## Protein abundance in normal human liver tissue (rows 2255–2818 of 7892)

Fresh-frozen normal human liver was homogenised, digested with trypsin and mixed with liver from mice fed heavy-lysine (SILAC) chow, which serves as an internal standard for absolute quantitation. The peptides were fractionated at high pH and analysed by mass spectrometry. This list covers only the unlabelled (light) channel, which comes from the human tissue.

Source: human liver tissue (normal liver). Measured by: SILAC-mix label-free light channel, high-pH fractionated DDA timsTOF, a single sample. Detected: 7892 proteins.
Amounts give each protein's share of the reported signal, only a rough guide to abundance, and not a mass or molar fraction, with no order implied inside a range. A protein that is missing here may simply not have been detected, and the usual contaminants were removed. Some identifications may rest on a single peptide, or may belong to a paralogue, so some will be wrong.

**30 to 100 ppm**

  ABCB1
  ABCC2
  ACAP2
  ACBD3
  ACOT1
  ADA
  AGMO
  AGO2
  AHCYL2
  AIMP2
  AKR1B10
  AKT2
  ALG2
  ALS2
  APOC2
  APOC3
  APOL2
  APOO
  ARFIP1
  ARHGEF10L
  ARPC5L
  ASGR2
  ATG3
  ATP5MF
  ATP5MJ
  ATP6V1H
  BACC1
  BAZ1B
  BCAM
  BIRC6
  BRD4
  BTF3
  C2CD5
  CAMK2G
  CARM1
  CASP6
  CBX1
  CBX5
  CD5L
  CHID1
  CHMP4B
  CHMP5
  CIRBP
  CISD3
  CKB
  CLPB
  CLTB
  CMC4
  COL4A2
  COPS3
  COPS5
  COPS7A
  COQ6
  COQ8A
  CPN2
  CRK
  CSK
  CSTF3
  CTNNBL1
  CTPS2
  CUTC
  CYGB
  CYP2C19
  CYP2J2
  CYP4F3
  CZIB
  DAZAP1
  DCAF11
  DCTN4
  DDB2
  DDX24
  DDX27
  DHODH
  DNAH3
  DNAJC19
  DNAJC7
  DNAJC9
  DOCK1
  DPAGT1
  DRG2
  DYNC1LI2
  DYNLRB1
  EEFSEC
  EFR3A
  EHBP1
  EIF2B2
  EIF3D
  ELP1
  ENG
  ENPEP
  EPB41L5
  EPS8
  ERAP2
  ESYT2
  EXOC2
  EXOC4
  EXOC5
  EXOC7
  EXOC8
  FAF1
  FAM3C
  FAM98B
  FCN1
  FCSK
  FDX1
  FGL1
  FLNC
  FMNL1
  FTO
  FXN
  GCKR
  GGCX
  GLCCI1
  GMDS
  GOLGA3
  GPS1
  GPT2
  GSTM4
  GTPBP4
  GUK1
  HACD2
  HACD3
  HINT3
  HK3
  HNRNPLL
  HTATIP2
  HTT
  IDNK
  IFIT3
  IGHV3-23
  IL16
  INPP1
  INSR
  IQSEC1
  ITCH
  ITIH3
  ITPRID2
  IWS1
  JAK1
  KPNA4
  KRAS
  LGMN
  LRRC57
  LSM4
  LUC7L3
  LYPLA2
  LZIC
  LZTFL1
  MAGI1
  MAGOHB
  MAN2B1
  MAN2C1
  MAP1S
  ME1
  MET
  MFN1
  MMRN1
  MMRN2
  MORC3
  MRI1
  MRPL11
  MRPS7
  MSRB2
  MT1F
  MTA2
  MTMR12
  MYBBP1A
  MYD88
  MYO5B
  MZB1
  NAA50
  NAT10
  NCBP1
  NCF4
  NCK1
  NDUFA12
  NDUFA4
  NDUFA8
  NDUFB3
  NDUFB4
  NDUFB5
  NDUFB8
  NDUFC2
  NDUFS8
  NES
  NFIC
  NIPSNAP2
  NPL
  NSUN6
  NTPCR
  NUDT12
  NUP155
  NUP160
  NUP88
  OARD1
  ODR4
  OS9
  OSBPL9
  OXR1
  OXSR1
  PAFAH1B3
  PAK1
  PALS2
  PANK4
  PARP14
  PARP4
  PARVB
  PAXX
  PCTP
  PDHX
  PEA15
  PECAM1
  PEX19
  PFN2
  PGM5
  PHLDB2
  PIK3R1
  PIK3R4
  PIN4
  PLCG2
  PLEKHA7
  PLOD3
  PLSCR1
  PNPLA6
  POLDIP3
  PPFIA1
  PPID
  PPIG
  PPIL1
  PPM1B
  PPM1G
  PPME1
  PPP1CC
  PPP2R5E
  PPP6C
  PREB
  PRKAB2
  PRKCD
  PRPF6
  PRPSAP2
  PRR12
  PSMB8
  PSMG1
  PSPC1
  PTK2
  PTPN23
  PTPRF
  PURB
  RAB27A
  RAB3D
  RAB43
  RAB6D
  RABGAP1
  RAD21
  RALBP1
  RANBP3
  RAP1A
  RBBP9
  RBM17
  RBM28
  RCC1
  RDH10
  REEP6
  RHOB
  RHOT1
  RIPK1
  RP2
  RPL36A
  RPTOR
  SAA4
  SAE1
  SAFB2
  SARS2
  SEC24B
  SEC62
  SEL1L
  SERPINA6
  SGCD
  SH3GLB1
  SH3GLB2
  SHC1
  SKIC2
  SKIC8
  SLC25A12
  SLC25A18
  SLC25A4
  SLCO1B1
  SLCO2B1
  SLTM
  SMCHD1
  SPCS2
  SRBD1
  SRCIN1
  SRD5A2
  SRRM1
  SRSF5
  STAB2
  STAM
  STARD10
  STARD5
  STEAP4
  SUB1
  SUGCT
  SULT1A3
  SUPT5H
  SUPV3L1
  SVIL
  SWAP70
  SYK
  SYMPK
  SYNE3
  SYNPO
  SYNPO2
  TARS2
  TATDN1
  TBC1D15
  TBC1D2B
  TBC1D9B
  TCEA3
  TDO2
  TERF2
  THOC2
  TIAM2
  TIMM13
  TM7SF2
  TMEM135
  TMEM192
  TMEM205
  TMEM97
  TMX2
  TOR1A
  TP53BP1
  TPSB2
  TRNT1
  TXLNA
  TXN2
  U2AF1
  UBAP2L
  UBE2O
  UBE2V2
  UFC1
  USP10
  VAMP8
  VBP1
  VCPIP1
  WARS2
  WNK1
  YES1
  ZNF638
  ZZEF1

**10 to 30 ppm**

  ABLIM1
  ACAD8
  ACP6
  ADD2
  ADGRE5
  ADRM1
  ADSS1
  AGK
  AHCTF1
  AHSA1
  APIP
  ARF4
  ARFGAP3
  ARHGEF1
  ARL6IP4
  ASAP1
  ASPSCR1
  ATAD1
  ATE1
  ATOX1
  ATP6V0A1
  ATP6V1D
  ATXN2
  BCCIP
  BCS1L
  C8G
  CCDC25
  CD59
  CDK11B
  CDV3
  CEACAM1
  CHERP
  CIAO1
  CLASP2
  CLEC3B
  CLTA
  COMMD1
  COX7A2L
  CPSF6
  CUX2
  DCUN1D1
  DDX18
  DDX42
  DENND10
  DHX30
  DIP2B
  ECM1
  EFEMP1
  EGLN1
  EIF4E
  ELAC2
  ELOA
  EMILIN2
  EML2
  ERG28
  ERI3
  EXOC1
  F5
  FABP3
  FABP4
  FADS1
  FAM114A2
  FN3KRP
  FTSJ3
  GATA6
  GGA1
  GHITM
  GLTP
  GLUD2
  GNA13
  GNAI3
  GNG5
  GNS
  GOLGA2
  GOLGA5
  GRIPAP1
  GTF3C5
  HBE1
  HBS1L
  HIP1R
  HMGN4
  HS1BP3
  HTRA2
  IBA57
  IFIT2
  IGLV2-8
  IGLV3-10
  IK
  IMPA1
  ITGA9
  ITSN2
  KANK1
  KDM1A
  KIF1C
  KLC1
  L2HGDH
  LAMTOR1
  LANCL2
  LARP4
  LRRC40
  LXN
  MFAP2
  MFAP5
  MGST3
  MIPEP
  MRPL46
  MT-ND5
  MTM1
  MYG1
  MYO7A
  NCKAP1L
  NCSTN
  NFU1
  NT5C2
  NTMT1
  NUBP2
  NUBPL
  NUP107
  NUP133
  NUP54
  OGFR
  OPTN
  PABPN1
  PAWR
  PCNP
  PCYT1A
  PDCD4
  PDE12
  PDXK
  PEX11B
  PFAS
  PFKP
  PIP4K2B
  PKN1
  PLCB2
  PLEK
  PLGRKT
  PPAT
  PPIL3
  PPIL4
  PPP4R3A
  PRG4
  PRP4K
  PRPF4
  PRPH
  PRRC1
  PRRC2C
  PSMB10
  PSMD10
  PTGFRN
  PYCARD
  PYURF
  RAB10
  RAB17
  RAB37
  RABGGTB
  RBBP7
  RBM12
  RHAG
  RHOC
  RMDN1
  RMND1
  RNMT
  RNPS1
  RPA2
  RPRD2
  RRAS
  SDCBP
  SEC13
  SEPTIN8
  SF3B6
  SIRPA
  SIRT2
  SMAP2
  SNAP29
  SNX18
  SRM
  SRSF6
  SRSF9
  STAG2
  STAT6
  STK38
  STRN
  STX5
  STX7
  SYAP1
  TAF15
  TAP2
  TBC1D13
  TBK1
  TBRG4
  TCOF1
  THUMPD1
  TIMM50
  TM9SF3
  TMEM126A
  TOM1
  TRIP12
  TRRAP
  UBXN4
  UCHL1
  UFD1
  UQCRQ
  USP19
  USP39
  VAV1
  WASHC4
  WASHC5
  WDR44
  WDR5
  XPNPEP3
  YLPM1
  YME1L1
  ZNF207